Clostridioides difficile CD630_20610, LUD domain-containing protein

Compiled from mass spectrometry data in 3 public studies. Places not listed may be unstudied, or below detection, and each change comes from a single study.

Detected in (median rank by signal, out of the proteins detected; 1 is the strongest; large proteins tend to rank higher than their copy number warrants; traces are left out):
• cultured cells; rank 490 of 1600 (3 studies, 350 to 630)
• cultured cells (Clostridioides difficile with Agathobacter rectalis); rank 1100 of 1700 (1 study)

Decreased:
• co-culture with Agathobacter rectalis vs mono-culture — Clostridioides difficile 630 grown anaerobically in mGAM medium — 2.7x (n=4)